== Rattus norvegicus Iqce – IQ motif containing E ==

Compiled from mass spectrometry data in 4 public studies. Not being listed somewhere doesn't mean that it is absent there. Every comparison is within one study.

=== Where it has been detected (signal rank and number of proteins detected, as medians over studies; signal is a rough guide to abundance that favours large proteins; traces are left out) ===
cultured neuronal cells	no. 2400 of 6300 (1 study)
spermatids	no. 2200 of 4200 (1 study)
spermatocytes	no. 2800 of 4300 (1 study)
INS-1E cells	no. 6300 of 10000 (1 study)

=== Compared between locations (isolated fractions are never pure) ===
Rattus norvegicus INS-1E cells; cytoplasm vs total lysate: 1.8x higher (n=3)

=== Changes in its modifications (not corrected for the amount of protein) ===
S782 and/or S784 phosphorylation (D4ADQ3): differentiated rat L6 myotubes; hyperosmotic stress vs untreated: 1.6x lower (n=3)